## DHX15 (Uncharacterized protein) in Cavia porcellus

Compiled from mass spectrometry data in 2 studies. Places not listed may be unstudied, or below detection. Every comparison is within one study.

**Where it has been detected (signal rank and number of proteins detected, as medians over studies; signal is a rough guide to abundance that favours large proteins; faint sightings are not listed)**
• retina: #200 of 6600 (1 study)
• choroid: #350 of 6700 (1 study)
• sclera: #460 of 6100 (1 study)
• cochlea: #900 of 1300 (1 study)